**Tmem87a (Transmembrane protein 87A), Mus musculus**

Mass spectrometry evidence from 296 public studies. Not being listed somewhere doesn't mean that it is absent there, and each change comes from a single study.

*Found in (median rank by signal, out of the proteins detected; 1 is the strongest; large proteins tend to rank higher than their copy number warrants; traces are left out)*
colon epithelium (Mus musculus with Citrobacter rodentium) [rank 1100 of 6300 (1 study)]
colon epithelial cells [rank 1200 of 5800 (4 studies, 1100 to 1800)]
forebrain [rank 1700 of 7600 (1 study)]
B16 cells [rank 1500 of 5600 (1 study)]
back skin dermis [rank 950 of 1900 (1 study)]
sublingual gland [rank 1400 of 3900 (1 study)]
spinal cord stem cell cultures [rank 1900 of 7700 (1 study)]
ear dermis [rank 1100 of 2000 (1 study)]
spermatocytes [rank 2000 of 7000 (1 study)]
intestinal epithelial cells [rank 2100 of 7300 (1 study)]
MH22a cells [rank 2000 of 6300 (1 study)]
CLU177 cells [rank 1700 of 4100 (1 study)]
mini-oocytes [rank 2000 of 6000 (1 study)]
MIN6 cells [rank 2400 of 8300 (1 study)]
sperm [rank 1700 of 4200 (1 study)]
spermatogonia [rank 2000 of 5900 (2 studies, 1600 to 2500)]
cortex [rank 2100 of 6700 (1 study)]
cancer-associated fibroblasts [rank 2000 of 5500 (1 study)]
gastric epithelial cells [rank 1800 of 4400 (1 study)]
mast cells [rank 2200 of 6600 (1 study)]
B16-F10 cells [rank 2400 of 7400 (1 study)]
liver-recruited macrophages [rank 1900 of 4600 (1 study)]
pancreatic islets [rank 2400 of 7200 (4 studies, 2100 to 2600)]
lineage-negative bone marrow cells [rank 1800 of 4000 (1 study)]
liver sinusoidal endothelial cells [rank 2300 of 6500 (1 study)]
Neuro-2a cells [rank 2400 of 7200 (2 studies, 2200 to 2700)]
forebrain excitatory neurons [rank 2000 of 4700 (1 study)]
distal colon [rank 2200 of 6000 (1 study)]
hepatoma cells [rank 2700 of 8600 (1 study)]
submandibular gland [rank 1800 of 3900 (1 study)]
brain endothelial cells [rank 2400 of 6400 (2 studies, 2200 to 2600)]
cortical cultures [rank 2000 of 4200 (1 study)]
Hepa 1-6 cells [rank 2800 of 7800 (1 study)]
bEnd.3 cells [rank 2300 of 5300 (2 studies, 2200 to 2400)]
colon [rank 2400 of 5700 (6 studies, 1500 to 3600)]
nucleus pulposus [rank 2100 of 4300 (1 study)]
astrocytes [rank 2700 of 6800 (2 studies, 2600 to 2700)]
proximal colon [rank 2500 of 5900 (1 study)]
macrophages [rank 2400 of 5500 (2 studies, 2300 to 2500)]
skin fibroblasts [rank 2400 of 5400 (1 study)]
pancreatic cancer cells [rank 2800 of 7100 (1 study)]
full-grown oocytes [rank 2100 of 4200 (1 study)]
neural progenitor cells [rank 2600 of 6300 (1 study)]
alveolar macrophages [rank 2200 of 4000 (1 study)]
large intestine [rank 2900 of 7300 (1 study)]
bone marrow inflammatory monocytes [rank 2800 of 6700 (1 study)]
lung fibroblasts [rank 2900 of 7100 (1 study)]
Hoxb8-derived neutrophils [rank 2200 of 3900 (1 study)]
morula [rank 2000 of 3300 (1 study)]
pancreas [rank 3000 of 7400 (2 studies, 2800 to 3200)]
NIH-3T3 cells [rank 2900 of 6800 (2 studies, 2800 to 3000)]
fibroblasts [rank 2800 of 6400 (2 studies, 2400 to 3200)]
lymph node T cells [rank 2900 of 7000 (1 study)]
pluripotent stem cells [rank 3000 of 7000 (1 study)]
C2C12 cells [rank 2800 of 6100 (2 studies, 2500 to 3100)]
Th2 cells [rank 3000 of 7200 (2 studies, 1800 to 4200)]
cortical neurons [rank 2900 of 6500 (4 studies, 2400 to 3800)]
Th17 cells [rank 2800 of 6000 (1 study)]
glomerular endothelial cells [rank 2300 of 4000 (1 study)]
KP-1 cells [rank 2200 of 3600 (1 study)]
AML12 cells [rank 2800 of 5800 (2 studies, 2500 to 3100)]
posterior presomitic mesoderm [rank 3100 of 7400 (1 study)]
primary neurons [rank 3500 of 9200 (1 study)]
tenocytes [rank 2900 of 6200 (1 study)]
retina [rank 3000 of 6500 (4 studies, 2400 to 3300)]
dentate gyrus granule cell layer [rank 2300 of 3700 (1 study)]
dorsal root ganglion [rank 3300 of 7900 (3 studies, 2100 to 3500)]
primary myoblasts [rank 2900 of 6000 (1 study)]
spinal cord macrophages [rank 3400 of 8400 (1 study)]
RAW264.7 cells [rank 2600 of 4900 (3 studies, 1800 to 2900)]
Hoxb8-derived macrophages [rank 2500 of 4300 (1 study)]
kidney tubules [rank 3000 of 6100 (2 studies, 2600 to 3300)]
muscle stem cells [rank 2900 of 5900 (2 studies, 2800 to 3000)]
KPK cells [rank 2300 of 3700 (1 study)]
lung tumor [rank 2900 of 5500 (1 study)]
neural stem cells [rank 3100 of 6500 (2 studies, 2600 to 3600)]
LLC cells [rank 2800 of 5500 (1 study)]
paw skin [rank 3200 of 6900 (2 studies, 3200 to 3300)]
embryonic fibroblasts [rank 3200 of 6800 (13 studies, middle half 2800 to 3900)]
testis [rank 3300 of 7200 (5 studies, 2600 to 4500)]
γδT17 cells [rank 3000 of 6100 (1 study)]
lung [rank 3200 of 6800 (10 studies, middle half 2700 to 3900)]
preosteoclasts [rank 2900 of 5600 (1 study)]
Paneth cells (Mus musculus with Salmonella enterica) [rank 2600 of 4600 (1 study)]
ML-1 cells [rank 3300 of 7000 (1 study)]
mesangial cells [rank 2300 of 3500 (1 study)]
embryo head [rank 3400 of 7400 (1 study)]
Paneth cells [rank 2700 of 4600 (1 study)]
aorta [rank 2800 of 4800 (1 study)]
cardiomyocytes [rank 3000 of 5800 (2 studies)]
cultured hippocampal neurons [rank 2700 of 4400 (1 study)]
brown adipose tissue [rank 3300 of 6600 (2 studies, 2700 to 3900)]
cerebellum [rank 3100 of 6000 (3 studies, 2200 to 3900)]
splenic red pulp macrophages [rank 3200 of 6400 (1 study)]
Hoxb8 progenitor cells [rank 2800 of 4800 (1 study)]
embryonic stem cells [rank 3100 of 5600 (15 studies, middle half 2900 to 3100)]
somites [rank 3500 of 7500 (1 study)]
anterior presomitic mesoderm [rank 3500 of 7500 (1 study)]
IMG microglial cells [rank 3600 of 7700 (2 studies, 3500 to 3700)]
ovary [rank 3600 of 7900 (1 study)]
E0771 cells [rank 3200 of 6000 (1 study)]
small intestine epithelium [rank 2900 of 4900 (1 study)]
bone marrow neutrophils [rank 2700 of 4200 (1 study)]
cortical GFP-negative cells [rank 2900 of 4700 (1 study)]
T cells [rank 3600 of 7400 (1 study)]
microglia [rank 3500 of 7000 (5 studies, 2900 to 4300)]
calvarial osteoblasts [rank 3000 of 4800 (1 study)]
BV-2 cells [rank 3800 of 8100 (1 study)]
intestinal organoids [rank 3100 of 5300 (2 studies, 2900 to 3300)]
cultured microglia [rank 3600 of 7000 (1 study)]
small intestine [rank 3500 of 6900 (1 study)]
cortical cultures (Mus musculus with Human alphaherpesvirus 1) [rank 2700 of 4100 (1 study)]
small cell lung cancer cells [rank 3200 of 5700 (1 study)]
pancreatic cancer organoids [rank 3100 of 5100 (1 study)]
blastocyst [rank 2800 of 4200 (1 study)]
visceral adipose tissue [rank 4000 of 8700 (1 study)]
spleen B cells [rank 3300 of 5900 (2 studies, 3100 to 3600)]
activated B cells [rank 3800 of 7800 (2 studies, 3400 to 4200)]
bone marrow-derived macrophages [rank 3500 of 6300 (5 studies, 1900 to 3700)]
Ba/F3 cells [rank 3300 of 5700 (1 study)]
thalamus [rank 4100 of 8800 (1 study)]
ileum [rank 3400 of 6100 (1 study)]
sciatic nerve [rank 3700 of 7000 (3 studies, 3400 to 4400)]
lung neutrophils [rank 2900 of 4200 (1 study)]
skeletal muscle [rank 3900 of 7500 (2 studies, 3500 to 4200)]
hippocampus [rank 3700 of 6700 (11 studies, middle half 3200 to 4100)]
mIMCD3 cells [rank 3300 of 5400 (1 study)]
diaphragm [rank 3500 of 6100 (1 study)]
adipose tissue [rank 3600 of 6500 (1 study)]
subcutaneous adipose tissue [rank 4200 of 8700 (1 study)]
hypothalamus [rank 3800 of 7100 (3 studies, 3400 to 4100)]
spleen [rank 4100 of 8300 (5 studies, 3500 to 5300)]
round spermatids [rank 3600 of 6100 (2 studies, 3400 to 3700)]
heart left ventricle [rank 3300 of 5100 (1 study)]
immortalized macrophages [rank 3200 of 4900 (1 study)]
spinal cord [rank 3300 of 5300 (2 studies, 2100 to 4600)]
liver [rank 3900 of 7200 (15 studies, middle half 3600 to 4900)]
gonadal white adipocytes [rank 4000 of 7600 (1 study)]
CD8+ T cells [rank 3800 of 6900 (8 studies, middle half 3300 to 4000)]
brain [rank 3800 of 6900 (13 studies, middle half 3300 to 4600)]
gastruloids [rank 3400 of 5000 (1 study)]
hematopoietic progenitor cells [rank 3800 of 6600 (1 study)]
hepatocytes [rank 4000 of 7100 (2 studies, 3300 to 4700)]
stomach [rank 4200 of 7700 (3 studies, 2700 to 5100)]
striatum [rank 4200 of 7800 (3 studies, 3400 to 4500)]
kidney [rank 4300 of 7900 (5 studies, 3100 to 4800)]
prefrontal cortex [rank 3400 of 5100 (1 study)]
pericytes [rank 3500 of 5000 (1 study)]
cerebral cortex [rank 3900 of 6500 (4 studies, 3100 to 4600)]
CD4+ T cells [rank 4200 of 7200 (4 studies, 3400 to 4400)]
immortalized bone marrow-derived macrophages [rank 3500 of 5100 (1 study)]
thoracic aorta [rank 4400 of 7900 (1 study)]
intestine [rank 4400 of 7800 (2 studies, 4000 to 4800)]
AML cells [rank 3700 of 5600 (1 study)]
podocytes [rank 3700 of 5500 (2 studies, 2300 to 5100)]
epididymal white adipose tissue [rank 4100 of 6700 (2 studies, 4100 to 4200)]
B cells [rank 4200 of 6800 (2 studies, 3500 to 4800)]
hippocampal neurons [rank 4300 of 7300 (2 studies, 4200 to 4500)]
blood myeloid cells [rank 3900 of 6000 (1 study)]
peritoneal macrophages [rank 4200 of 6800 (1 study)]
embryo [rank 3900 of 5700 (1 study)]
cytotoxic T cells [rank 4300 of 6700 (4 studies, 3600 to 4500)]
femur [rank 4200 of 6200 (1 study)]
pelvis [rank 4300 of 6100 (1 study)]
MutuDC cells [rank 4400 of 6400 (1 study)]
thymus [rank 5100 of 7900 (2 studies, 4800 to 5400)]
kidney glomerulus [rank 6000 of 8800 (1 study)]

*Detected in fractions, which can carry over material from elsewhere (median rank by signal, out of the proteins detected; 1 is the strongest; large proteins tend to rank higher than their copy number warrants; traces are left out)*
COPI vesicles [rank 100 of 560 (1 study)]
embryonic fibroblasts, cell surface [rank 130 of 570 (1 study)]
M1 myeloid leukemia cells, cell surface [rank 160 of 800 (1 study)]
embryonic stem cells, cell surface [rank 200 of 1000 (1 study)]
brain endothelial cells, extracellular vesicles [rank 510 of 4900 (1 study)]
brain and spinal cord, myelin [rank 520 of 4400 (1 study)]
B16-F1R2 cells, extracellular vesicles [rank 350 of 1500 (1 study)]
B16-F1 cells, extracellular vesicles [rank 370 of 1500 (1 study)]
B16-F10 cells, extracellular vesicles [rank 460 of 1500 (1 study)]
hippocampus, P2 membrane fraction [rank 660 of 2900 (1 study)]
primary hepatocytes, culture medium [rank 660 of 2900 (1 study)]
dermal microvascular endothelial cells, extracellular vesicles [rank 840 of 3300 (1 study)]
C2C12 cells, cytoplasm [rank 1800 of 6900 (1 study)]
bone marrow, membranes [rank 2200 of 8500 (1 study)]

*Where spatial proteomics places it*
lysosome (UniProt gives cell membrane and Golgi) [E14TG2a cells]

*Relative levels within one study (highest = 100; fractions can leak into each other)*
brain 100, kidney 95, liver 57
stomach 100, large intestine 89, lung 62, bone marrow 43, down to subcutaneous white adipose tissue 33
dorsal root ganglion 100, paw skin 96, sciatic nerve 53, dorsal spinal cord 45
fractions of 4T1 cells: 2800 g pellet 100, motile vesicles 72, large extracellular vesicles 33, blebbisomes 30, down to small extracellular vesicles 19

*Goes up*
LPS + IL-4 stimulation vs naive — primary B cells from mouse lymph nodes, activated in culture — 1.9-fold (n=3)
LPS and IL-4 (24 h) vs naive — CD19+ B cells sorted from lymph nodes of adult C57BL/6 mice — 1.9-fold (n=3)
anti-CD40 + IL-4 (40 h) vs naive — B cells purified from lymph nodes of adult C57BL/6 mice — 1.7-fold (n=3)
CYLD-deficient vs wild-type, day 3 of reprogramming — mouse embryonic fibroblasts and early iPSC colonies during reprogramming with Yamanaka factors — 1.9-fold (n=3)
CYLD-deficient vs wild-type, day 4 of reprogramming — mouse embryonic fibroblasts and early iPSC colonies during reprogramming with Yamanaka factors — 1.8-fold (n=3)
day 3 vs day 0 of reprogramming, wild-type — mouse embryonic fibroblasts and early iPSC colonies during reprogramming with Yamanaka factors — 2.3-fold (n=3)
CCl4 vs olive oil control — liver of male C57BL/6 mice — 1.4-fold (n=3)
bleomycin vs saline, in Vcan heterozygous mice — lung tissue of mice — 2-fold (n=3)
IgE and IL-4 vs untreated — cultured primary mouse mast cells — 1.5-fold (n=4)
osmotic stress (sucrose 450 mosm/L, 24 h) vs control medium, both mock transfected — mouse embryonic fibroblast (MEF) cells — 1.7-fold (n=5)
4F mini-oocytes (day 21) vs in vivo fully grown oocytes — oocyte-like cells (mini-oocytes) induced in culture from mouse embryonic stem cells vs fully grown oocytes collected from ovaries of mice — 1.5-fold (n=3)
8F mini-oocytes (day 21) vs in vivo fully grown oocytes — oocyte-like cells (mini-oocytes) induced in culture from mouse embryonic stem cells vs fully grown oocytes collected from ovaries of mice — 1.8-fold (n=3)
hypoxia vs normoxia, wild type — murine T cells — 1.9-fold (n=4)

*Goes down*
NMDA-induced chemical LTD vs untreated — primary cortical neurons cultured from E16.5 C57BL/6 mouse embryos — 1.5-fold (n=4)
Clpp knockout vs control, both with non-targeting siRNA — immortalized mouse embryonic fibroblasts — quantified only in control (n=3)
Lonp1 siRNA knockdown (48 h) vs non-targeting siRNA — immortalized mouse embryonic fibroblasts — quantified only in control (n=3)
Clpp knockout plus Lonp1 knockdown vs control — immortalized mouse embryonic fibroblasts — quantified only in control (n=3)
72 h of epiblast-like cell induction vs untreated — mouse embryonic stem cells (E14TG2a) differentiated towards epiblast-like cells — 1.6-fold (n=4)
serum/LIF steady state vs 2iL ground state — mouse E14Tg2a embryonic stem cells — 1.7-fold (n=3)
epiblast-like stem cells (72 h) vs 2iL ground state — mouse E14Tg2a embryonic stem cells — 1.8-fold (n=3)
2iL to serum/LIF for 3 days vs 2iL — mouse E14Tg2a embryonic stem cells — 1.5-fold (n=3)
Pam3CSK4 priming then transfected Kdo2-lipid A vs untreated — immortalized bone-marrow-derived macrophages from mice — quantified only in Untreated (n=3)
differentiated enterocyte-like state (Wnt inhibition with IWP-2) vs crypt-like state (Wnt stimulation with CHIR99021) — mini-gut organoids grown from mouse Lgr5+ intestinal stem cells in Matrigel — 1.8-fold (n=3)
differentiated (Wnt inhibition, IWP-2) vs crypt-like (Wnt stimulation, CHIR99021) — mini-gut organoids grown in Matrigel from mouse Lgr5+ intestinal stem cells — 1.8-fold (n=3)
Neisseria OMVs (50 µg/mL, 24 h) vs PBS — mouse macrophages in culture — 2.4-fold (n=3)
round spermatids vs late diplotene spermatocytes — sorted male germ cells from mouse testis — 2-fold (n=3)
14-week-old vs 4-week-old females — sciatic nerve of C57BL/6J mice — 1.5-fold (n=3)

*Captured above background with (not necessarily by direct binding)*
FZD4-BioID pull-down vs GFP-BioID pull-down — streptavidin pull-downs of V5-FZD4-BioID from mouse bEnd.3 brain endothelial cells vs streptavidin pull-downs of GFP-BioID from mouse bEnd.3 brain endothelial cells — quantified only in FZD4 bait (n=2)
LysoTag (L+) lysosome IP vs control (L-) IP — lysosome immunoprecipitates from liver of adult mice — 49-fold (n=3)

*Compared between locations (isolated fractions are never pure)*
MoVes vs small EVs — extracellular vesicles from mouse 4T1 breast cancer cells — 4.2-fold higher (n=3)
MoVes vs large EVs — extracellular vesicles from mouse 4T1 breast cancer cells — 1.9-fold higher (n=3)
brain capillary fraction vs whole brain lysate — Mus musculus — 1.7-fold higher (n=4)
isolated brain endothelial cells vs full brain tissue — Mus musculus — 4-fold higher (n=4)
dorsal spinal cord vs dorsal root ganglia — Mus musculus — 2.2-fold lower (n=6)
liver vs brain — Mus musculus — 2.1-fold lower (n=2)
liver vs brain — Mus musculus — 1.8-fold lower (n=2)
nucleus vs whole cell input — mouse neural stem cells — 1.6-fold lower (n=4)
exosomes vs parental cell lysate — Mus musculus T-cell blasts — 11-fold higher (n=3)

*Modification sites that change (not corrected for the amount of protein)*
S472 phosphorylation (Q8BXN9): MEK inhibitor vs DMSO — mouse Ba/F3 pro-B cells expressing JAK2 V617F — quantified only in MEK inhibitor (n=4)
S472 and/or S475 phosphorylation (Q8BXN9): 450 mOsm/l medium vs 350 mOsm/l control, both at 37 °C — quiescent primary lung fibroblasts from mice, grown to confluence in culture — 1.5-fold lower (n=2)
S472 and/or S475 phosphorylation (Q8BXN9): 32 °C vs 37 °C, both in 350 mOsm/l medium — quiescent primary lung fibroblasts from mice, grown to confluence in culture — 1.4-fold lower (n=2)
S475 phosphorylation (Q8BXN9): MEK inhibitor vs DMSO — mouse Ba/F3 pro-B cells expressing JAK2 V617F — quantified only in MEK inhibitor (n=4)
S475 phosphorylation (Q8BXN9): pilocarpine-induced status epilepticus vs mock treatment, both 4 h after, diazepam given to both — hippocampus of adult male C57BL/6N mice — 1.9-fold higher (n=4)
S475 phosphorylation (Q8BXN9): Fgfr2 lacking exon 18 overexpression vs GFP — mouse NMuMG mammary epithelial cells stably expressing the indicated construct — quantified only in Fgfr2-dE18 (n=4)
S491 phosphorylation (Q8BXN9): human ULK1 re-expression vs vector control, both starved in HBSS — ULK1/ULK2 double knockout mouse embryonic fibroblasts — 12-fold higher (n=5)
S540 phosphorylation (Q8BXN9): 32 °C vs 37 °C, both in 350 mOsm/l medium — quiescent primary lung fibroblasts from mice, grown to confluence in culture — 1.3-fold higher (n=2)